# TELO2, Telomere length regulation protein TEL2 homolog, Homo sapiens [Q9Y4R8] (entries 1 to 285 of 570)

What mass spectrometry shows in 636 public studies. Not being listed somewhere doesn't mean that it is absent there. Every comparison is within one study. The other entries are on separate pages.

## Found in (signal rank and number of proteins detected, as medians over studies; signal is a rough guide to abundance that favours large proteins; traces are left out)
  1321N1 cells [no. 880 of 11000 (1 study)]
  D283 Med cells [no. 990 of 9600 (1 study)]
  iPSC-derived midbrain progenitor cells [no. 1000 of 6700 (1 study)]
  MDA-MB-231-LM2 cells [no. 1200 of 5600 (1 study)]
  cultured cancer cells [no. 1500 of 8300 (1 study)]
  GSC456 glioblastoma stem cells [no. 1400 of 7000 (1 study)]
  OE33 cells [no. 1300 of 5500 (1 study)]
  SNU-C5 cells (Homo sapiens with Escherichia coli) [no. 1800 of 9100 (1 study)]
  LS1034 cells [no. 1700 of 7900 (1 study)]
  U1 cells (Homo sapiens with Human immunodeficiency virus 1) [no. 1500 of 6400 (1 study)]
  SNU-C5 cells [no. 1800 of 8000 (1 study)]
  SK-MEL-28 cells [no. 2100 of 11000 (1 study)]
  T2 cells [no. 1400 of 4700 (1 study)]
  A549 cells (Homo sapiens with Simian adenovirus Y25 with Severe acute respiratory syndrome coronavirus 2) [no. 1700 of 6400 (1 study)]
  SU-DIPGXIII cells [no. 1100 of 2600 (1 study)]
  QBI-293 cells [no. 1800 of 7000 (1 study)]
  UM-UC-3 cells [no. 1400 of 4100 (2 studies, 1000 to 1700)]
  ML-2 cells [no. 1700 of 5800 (1 study)]
  OECM-1 cells [no. 1800 of 6700 (1 study)]
  hESC-derived organoids [no. 1900 of 7200 (1 study)]
  SNU-423 cells [no. 1800 of 6600 (1 study)]
  liver sinusoidal endothelial cells [no. 1900 of 6800 (1 study)]
  low-grade serous ovarian cancer cells [no. 1300 of 3400 (1 study)]
  EGI-1 cells [no. 1700 of 5800 (1 study)]
  KG-1 cells [no. 1800 of 6000 (1 study)]
  HCCLM3 cells [no. 1800 of 5800 (1 study)]
  A549 cells (Homo sapiens with Influenza B virus) [no. 1700 of 5300 (1 study)]
  SK-BR-3 cells [no. 1600 of 4400 (2 studies, 1300 to 1800)]
  lymphoma cell lines [no. 2200 of 9100 (1 study)]
  PL-21 cells [no. 1800 of 5700 (1 study)]
  HEK293A cells [no. 1600 of 4400 (1 study)]
  Hep3B2.1-7 cells [no. 1900 of 6600 (1 study)]
  OCI-Ly1 cells [no. 2100 of 7900 (1 study)]
  LM2 cells [no. 2100 of 7400 (1 study)]
  293T cells [no. 2100 of 7600 (1 study)]
  HEK293 cells [no. 2000 of 6700 (38 studies, middle half 1800 to 2600)]
  cultured breast cell line [no. 2000 of 6900 (1 study)]
  HFFF2 cells (Homo sapiens with Human betaherpesvirus 5) [no. 2000 of 6800 (1 study)]
  293T cells (Homo sapiens with Severe acute respiratory syndrome coronavirus 2) [no. 2200 of 7600 (1 study)]
  HL-60 cells [no. 1900 of 5700 (3 studies, 1300 to 2300)]
  OVCAR-8 cells [no. 2000 of 6300 (2 studies, 1900 to 2000)]
  OCI-AML5 cells [no. 1900 of 5900 (1 study)]
  TIG-3 cells [no. 2000 of 6700 (1 study)]
  KG-1a cells [no. 2000 of 6000 (1 study)]
  THP-1 cells (Homo sapiens with Semliki Forest virus) [no. 1800 of 4900 (1 study)]
  1BR3-hTERT cells [no. 2200 of 7400 (1 study)]
  RKO cells [no. 1900 of 5200 (9 studies, middle half 1600 to 2100)]
  T-REx-293 cells [no. 2200 of 7100 (2 studies, 1400 to 2900)]
  TEX cells [no. 2100 of 6800 (1 study)]
  HEK293T cells [no. 1900 of 5700 (33 studies, middle half 1600 to 2600)]
  bladder cancer cell lines [no. 1800 of 4900 (1 study)]
  induced pluripotent stem cells [no. 2300 of 7500 (16 studies, middle half 1900 to 2700)]
  prostate tumor orthograft (Homo sapiens with Mus musculus) [no. 1500 of 3000 (1 study)]
  Burkitt lymphoma tumor [no. 1900 of 4900 (1 study)]
  cervical squamous cell carcinoma cells [no. 2200 of 6300 (1 study)]
  Calu-3 cells (Homo sapiens with Severe acute respiratory syndrome coronavirus 2) [no. 2300 of 7400 (4 studies, 2200 to 3700)]
  EA.hy926 cells [no. 2400 of 7900 (2 studies, 2200 to 2700)]
  embryonic stem cells [no. 2300 of 7200 (5 studies, 2000 to 3600)]
  MOLT-4 cells [no. 2000 of 5600 (2 studies, 1800 to 2300)]
  SCC61 cells [no. 1600 of 3300 (1 study)]
  A549 cells (Homo sapiens with Human adenovirus C serotype 5) [no. 2100 of 5600 (1 study)]
  K562 cells [no. 2100 of 6000 (20 studies, middle half 1200 to 2600)]
  vertebra bone marrow [no. 2000 of 5400 (1 study)]
  glioma stem cells [no. 2300 of 7000 (3 studies, 1800 to 3700)]
  MNT-1 cells [no. 2100 of 5800 (2 studies, 1600 to 2600)]
  LS180 cells [no. 2900 of 11000 (1 study)]
  PSN1 cells [no. 2700 of 8900 (1 study)]
  H9 embryonic stem cells [no. 1900 of 4600 (1 study)]
  ME-1 cells [no. 2100 of 5800 (1 study)]
  iPSC-derived cardiac cells [no. 2400 of 6800 (1 study)]
  HUVEC-CS cells [no. 2200 of 5900 (1 study)]
  SKM-1 cells [no. 2200 of 6000 (1 study)]
  cancer cell lines [no. 2400 of 6900 (2 studies, 2000 to 2800)]
  MO3.13 cells [no. 1600 of 3200 (1 study)]
  HAP1 cells [no. 2500 of 7100 (11 studies, middle half 1800 to 2900)]
  U-87 MG cells [no. 2600 of 7900 (2 studies, 2200 to 3000)]
  SIG-M5 cells [no. 2300 of 5800 (1 study)]
  trophectoderm-like cells [no. 2800 of 8600 (1 study)]
  BT-549 cells [no. 2500 of 7200 (2 studies, 2000 to 3100)]
  H460 cells [no. 2400 of 6500 (1 study)]
  Flp-In T-REx 293 cells [no. 2700 of 8300 (1 study)]
  urothelial tumor cells [no. 1800 of 3700 (1 study)]
  JSQ-3 cells [no. 1700 of 3300 (1 study)]
  T47D cells [no. 2300 of 5900 (3 studies, 1200 to 2300)]
  SK-MEL-147 cells [no. 2700 of 8000 (1 study)]
  MAST109 cells [no. 2800 of 8700 (1 study)]
  A549-hACE2 cells (Homo sapiens with Severe acute respiratory syndrome coronavirus 2) [no. 2500 of 6700 (1 study)]
  A1847 cells [no. 2000 of 4400 (1 study)]
  NCI-H1568 cells [no. 2500 of 7200 (1 study)]
  iPSC-derived astrocytes (Homo sapiens with JC polyomavirus) [no. 2600 of 7600 (1 study)]
  NB4 cells [no. 2300 of 6000 (1 study)]
  hTERT RPE-1 cells [no. 2600 of 7100 (3 studies, 2000 to 3400)]
  K029A cells [no. 2500 of 6600 (1 study)]
  EOL-1 cells [no. 2300 of 5900 (1 study)]
  tumor pericytes [no. 2300 of 5600 (1 study)]
  H1299 cells [no. 2600 of 7300 (3 studies, 1600 to 3200)]
  A673 cells [no. 2400 of 5900 (2 studies, 1700 to 3000)]
  MCF7 and T47D cells [no. 2600 of 7400 (1 study)]
  Huh7 cells (Homo sapiens with SARS coronavirus) [no. 2500 of 6500 (1 study)]
  induced neurons [no. 2700 of 7600 (3 studies, 2300 to 3100)]
  RS4;11 cells [no. 2400 of 5800 (1 study)]
  Huh7 cells [no. 2700 of 7900 (6 studies, 2400 to 3800)]
  MM6 cells [no. 2400 of 5900 (1 study)]
  cultured adipocytes [no. 2400 of 6000 (1 study)]
  A549-hACE2 cells [no. 2500 of 6700 (1 study)]
  KBM-7 cells [no. 2700 of 7500 (1 study)]
  C-28/I2 cells [no. 1900 of 3800 (1 study)]
  SQ20B cells [no. 1800 of 3200 (1 study)]
  PLB-985 cells [no. 2400 of 5900 (1 study)]
  A375R cells [no. 2400 of 5600 (1 study)]
  HT-1080 cells [no. 2600 of 6600 (4 studies, 2100 to 3000)]
  Caco-2 cells [no. 2300 of 5200 (5 studies, 1900 to 3600)]
  MCF10A cells [no. 2700 of 7300 (4 studies, 1300 to 4500)]
  Jurkat cells [no. 2600 of 6700 (12 studies, middle half 2400 to 3100)]
  VCaP cells [no. 2700 of 7100 (1 study)]
  BLM cells [no. 2800 of 7700 (1 study)]
  articular chondrocytes [no. 2700 of 7200 (1 study)]
  Huh7 cells (Homo sapiens with Severe acute respiratory syndrome coronavirus 2) [no. 2800 of 7600 (1 study)]
  stem cell-derived cerebral organoids [no. 2400 of 5600 (1 study)]
  JJN-3 cells [no. 3000 of 8400 (1 study)]
  N/TERT keratinocytes [no. 2200 of 4700 (1 study)]
  neural stem cells [no. 2900 of 8400 (2 studies, 2700 to 3200)]
  HCT116 cells [no. 2500 of 6000 (23 studies, middle half 1800 to 2700)]
  MV4-11 cells [no. 2600 of 6300 (6 studies, 1600 to 3400)]
  Caco-2 cells (Homo sapiens with Severe acute respiratory syndrome coronavirus 2) [no. 2300 of 5200 (3 studies, 2000 to 2800)]
  Mast97 cells [no. 3000 of 8700 (1 study)]
  MelJuSo cells [no. 2600 of 6700 (1 study)]
  JeKo-1 cells [no. 2400 of 5500 (1 study)]
  Ewing sarcoma cells [no. 2800 of 7300 (1 study)]
  iPS cells [no. 2000 of 3800 (4 studies, 1200 to 3400)]
  SW1463 cells [no. 3000 of 8600 (1 study)]
  jejunal enteroids [no. 2600 of 6700 (1 study)]
  embryoid bodies [no. 2800 of 7200 (1 study)]
  umbilical vein endothelial cells [no. 2500 of 5900 (2 studies, 1600 to 3400)]
  placenta barrier model [no. 2700 of 7000 (1 study)]
  Kasumi-1 cells [no. 2200 of 4500 (3 studies, 2100 to 2500)]
  NT2-D1 cells [no. 2300 of 4800 (1 study)]
  HEK293 Flp-In cells [no. 3000 of 8400 (1 study)]
  A375 cells [no. 2500 of 6000 (12 studies, middle half 2100 to 2700)]
  Huh7 cells (Homo sapiens with MERS coronavirus) [no. 2700 of 6900 (1 study)]
  OCI-AML2 cells [no. 2400 of 5200 (2 studies)]
  SK-MEL-239 cells [no. 2200 of 4700 (1 study)]
  THP-1 cells [no. 2500 of 5900 (12 studies, middle half 2000 to 2900)]
  cancer-associated fibroblasts [no. 2700 of 6700 (2 studies, 1300 to 4100)]
  KYSE-270 cells [no. 3000 of 8300 (1 study)]
  SCaBER cells [no. 2400 of 5400 (1 study)]
  pancreatic stellate cells [no. 2100 of 4200 (1 study)]
  Mono-Mac-6 cells [no. 2600 of 6000 (1 study)]
  SD-1 cells [no. 2500 of 5700 (1 study)]
  colorectal cancer organoids [no. 2600 of 6300 (2 studies, 1900 to 3300)]
  T24 cells [no. 2900 of 7700 (2 studies, 2400 to 3400)]
  Flp-In 293 cells [no. 2900 of 7700 (1 study)]
  giant cell tumor of bone cells [no. 2800 of 7000 (1 study)]
  kidney tubular epithelial cells [no. 3200 of 9200 (1 study)]
  22Rv1 cells [no. 2600 of 6000 (5 studies, 1700 to 3000)]
  U937 cells [no. 2400 of 5400 (6 studies, 1900 to 3400)]
  AC16 cells [no. 2700 of 6500 (2 studies, 2600 to 2800)]
  HCT-15 cells [no. 2500 of 5400 (1 study)]
  NCI-H23 cells [no. 2500 of 5400 (2 studies, 1500 to 3400)]
  NCI-H2030 cells [no. 2500 of 5600 (2 studies, 2400 to 2600)]
  NB1 cells [no. 3100 of 8300 (2 studies, 2400 to 3700)]
  PNT1A cells [no. 2500 of 5300 (1 study)]
  T cells [no. 2300 of 4400 (1 study)]
  lentoid bodies [no. 3200 of 8700 (1 study)]
  OCI-AML3 cells [no. 2500 of 5200 (2 studies, 2200 to 2700)]
  bone marrow mesenchymal stem cells [no. 2500 of 5500 (2 studies, 2300 to 2800)]
  KCNR cells [no. 3200 of 8700 (1 study)]
  MDA-MB-231 cells [no. 2700 of 6400 (14 studies, middle half 2500 to 3800)]
  MCF-7 cells [no. 2800 of 6900 (15 studies, middle half 2300 to 3100)]
  HT-29 cells [no. 3000 of 7500 (5 studies, 480 to 3900)]
  NCI-H1975 cells [no. 3100 of 7900 (1 study)]
  sperm [no. 2800 of 6800 (2 studies, 2600 to 3100)]
  Merkel cell carcinoma xenograft tumor (Homo sapiens with Mus musculus) [no. 3600 of 11000 (1 study)]
  melanoma [no. 3000 of 7400 (2 studies, 1900 to 4000)]
  A549 cells (Homo sapiens with Influenza A virus) [no. 2900 of 7100 (4 studies, 2200 to 4700)]
  PANC-1 cells [no. 3200 of 8500 (2 studies, 2800 to 3600)]
  U251 cells [no. 2800 of 6600 (2 studies, 2800 to 2900)]
  U2OS cells [no. 2900 of 6700 (12 studies, middle half 2200 to 3100)]
  skull bone marrow [no. 2300 of 4300 (1 study)]
  ovarian clear cell carcinoma cells [no. 2700 of 6100 (1 study)]
  SW1990 cells [no. 2900 of 7000 (1 study)]
  MEL202 R625G-DEG cells [no. 3100 of 7900 (1 study)]
  A549 cells [no. 3000 of 7100 (20 studies, middle half 2500 to 3500)]
  GAMG cells [no. 2900 of 7000 (2 studies, 2200 to 3700)]
  pluripotent stem cells [no. 2700 of 5600 (1 study)]
  Ewing sarcoma xenograft tumors (Homo sapiens with Mus musculus) [no. 2600 of 5600 (1 study)]
  Calu-3 cells [no. 3100 of 7400 (2 studies, 2400 to 3700)]
  BxPC-3 cells [no. 2100 of 3400 (2 studies)]
  glioblastoma stem cells [no. 2100 of 3400 (1 study)]
  skull [no. 2300 of 4200 (2 studies, 1600 to 3000)]
  DLD-1 cells [no. 3200 of 7800 (4 studies, 1900 to 4200)]
  CCRF-CEM cells [no. 2200 of 3600 (1 study)]
  WaGa cells (Homo sapiens with Merkel cell polyomavirus) [no. 2300 of 4200 (1 study)]
  KM12C cells [no. 3000 of 6800 (1 study)]
  UT-7 cells [no. 2800 of 5900 (1 study)]
  DU145 cells [no. 2900 of 6200 (2 studies, 2800 to 2900)]
  bone marrow mesenchymal stromal cells [no. 2800 of 5800 (1 study)]
  osteosarcoma cells [no. 3100 of 7100 (1 study)]
  SH-SY5Y cells [no. 3200 of 7500 (11 studies, middle half 2700 to 3500)]
  SaOS-2 cells [no. 3100 of 7000 (1 study)]
  SUP-T1 cells [no. 2000 of 3100 (1 study)]
  SU.86.86 cells [no. 3300 of 7900 (1 study)]
  NCI-H929 cells [no. 3400 of 8500 (1 study)]
  LX-2 cells [no. 3200 of 7300 (2 studies, 2600 to 3700)]
  SW480 cells [no. 3200 of 7400 (6 studies, 2900 to 3900)]
  MOLM-13 cells [no. 2600 of 4800 (4 studies, 1000 to 3100)]
  LNCaP AI cells [no. 3100 of 6700 (1 study)]
  SET-2 cells [no. 2900 of 5900 (1 study)]
  A549-ACE2 cells (Homo sapiens with Severe acute respiratory syndrome coronavirus 2) [no. 2800 of 5700 (2 studies, 1800 to 3800)]
  AsPC-1 cells [no. 3100 of 6700 (1 study)]
  OV81.2 cells [no. 3200 of 7200 (1 study)]
  brain endothelial cells [no. 3500 of 8500 (1 study)]
  SK-MEL-2 cells [no. 3100 of 6600 (1 study)]
  HEL92.1.7 cells [no. 2900 of 5800 (1 study)]
  COR-L24 cells [no. 3500 of 8500 (1 study)]
  HFFF2 cells [no. 3100 of 6700 (1 study)]
  pancreatic cancer cells [no. 3200 of 7000 (2 studies, 2600 to 3700)]
  SKOV3-IP1 cells [no. 3000 of 6300 (1 study)]
  LPS141 cells [no. 3100 of 6600 (1 study)]
  Ramos cells [no. 3100 of 6700 (2 studies, 3000 to 3200)]
  BE(2)-C cells [no. 3300 of 7400 (1 study)]
  KM12SM cells [no. 3200 of 6700 (1 study)]
  MIA PaCa-2 cells [no. 3100 of 6500 (6 studies, 1800 to 4400)]
  brain microvascular endothelial cells [no. 2800 of 5100 (4 studies, 2300 to 5400)]
  AML cells [no. 3000 of 6200 (2 studies, 2000 to 4100)]
  iPSC-derived neurons [no. 3500 of 8100 (3 studies, 2300 to 3800)]
  breast tumor [no. 2900 of 5700 (2 studies, 2300 to 3600)]
  H441 cells [no. 3400 of 7700 (2 studies, 3300 to 3500)]
  patient-derived tumoroids [no. 3200 of 6600 (1 study)]
  HEK293T cells (Homo sapiens with Severe acute respiratory syndrome coronavirus 2) [no. 2800 of 5200 (1 study)]
  BJ-5ta cells [no. 3100 of 6400 (1 study)]
  lung endothelial cells [no. 3600 of 8500 (1 study)]
  aortic endothelial cells [no. 3700 of 8600 (1 study)]
  HaCaT cells [no. 3600 of 8400 (3 studies, 2600 to 4000)]
  kidney endothelial cells [no. 3600 of 8500 (1 study)]
  H4 cells [no. 2800 of 5100 (1 study)]
  iPSC-derived myoblasts [no. 3000 of 5700 (1 study)]
  PC-3 cells [no. 3300 of 6900 (7 studies, 2500 to 4500)]
  MDA-MB-468 cells [no. 3200 of 6700 (3 studies, 1600 to 3300)]
  hematopoietic stem cells [no. 2300 of 3500 (1 study)]
  P12-ICHIKAWA cells [no. 2300 of 3300 (1 study)]
  fibroblasts [no. 3300 of 6800 (3 studies, 3100 to 3400)]
  NALM-6 cells [no. 3600 of 8100 (1 study)]
  HepG2 cells [no. 3500 of 7800 (12 studies, middle half 2700 to 4100)]
  SW620 cells [no. 3300 of 6800 (3 studies, 3100 to 3500)]
  KM12 cells [no. 3300 of 6700 (1 study)]
  hepatic stellate cells [no. 3200 of 6400 (1 study)]
  SK-OV-3 cells [no. 2800 of 4800 (1 study)]
  HMC3 cells [no. 3600 of 8100 (2 studies, 1800 to 5500)]
  pericytes [no. 3300 of 6500 (1 study)]
  RC-K8 cells [no. 3600 of 7800 (1 study)]
  RPTEC/TERT1 cells [no. 2600 of 4000 (1 study)]
  WM239A cells [no. 3500 of 7200 (1 study)]
  medulloblastoma tumor [no. 3700 of 8300 (1 study)]
  SeAx cells [no. 2400 of 3500 (1 study)]
  MD55A3 cells [no. 3600 of 7700 (1 study)]
  SK-N-BE(2) cells [no. 3300 of 6600 (2 studies, 3300 to 3400)]
  HaCaT cells (Homo sapiens with Human alphaherpesvirus 1) [no. 3400 of 6600 (1 study)]
  TT cells [no. 3700 of 8100 (1 study)]
  dermal microvascular endothelial cells [no. 3400 of 6700 (2 studies, 3100 to 3700)]
  iPSC-derived cardiomyocytes [no. 3900 of 8600 (2 studies, 3600 to 4200)]
  Ishikawa cells [no. 3400 of 6800 (1 study)]
  HUVEC [no. 3600 of 7500 (4 studies, 3300 to 4500)]
  cholangiocytes [no. 3600 of 7500 (1 study)]
  diffuse intrinsic pontine glioma cells [no. 2600 of 3800 (1 study)]
  MFM223 and MDA-MB-231 cells [no. 3500 of 6900 (1 study)]
  BT-474 cells [no. 3300 of 6100 (3 studies, 1600 to 4000)]
  head and neck squamous cell carcinoma tumor [no. 4000 of 9200 (1 study)]
  osteoblasts [no. 3500 of 7100 (1 study)]
  pelvis [no. 3100 of 5400 (1 study)]
  SUM159PT cells [no. 3200 of 5600 (5 studies, 1700 to 3700)]
  prostate cancer cells [no. 3900 of 8400 (2 studies, 3600 to 4100)]
  SK-N-BE(2) cells (Homo sapiens with Human alphaherpesvirus 3) [no. 3200 of 5600 (1 study)]
  A2780 cells [no. 3700 of 7600 (2 studies, 3300 to 4100)]
  MUTZ-3 cells [no. 2700 of 4200 (1 study)]
  blood outgrowth endothelial cells [no. 3900 of 8300 (1 study)]
  HPAC cells [no. 3300 of 6100 (1 study)]
  medulloblastoma [no. 3700 of 7700 (2 studies, 3700 to 3800)]
  iPSC-derived neural cells [no. 3900 of 8300 (1 study)]
  keratinocytes [no. 2800 of 4200 (1 study)]
  iPSC-derived cardiomyocyte differentiation culture [no. 2900 of 4400 (1 study)]
  Panc 10.05 cells [no. 3200 of 5500 (1 study)]
  organotypic epidermis [no. 3600 of 6700 (1 study)]
  Huh1 cells [no. 3300 of 5900 (2 studies, 2100 to 4600)]
  RCC4 cells [no. 3500 of 6300 (1 study)]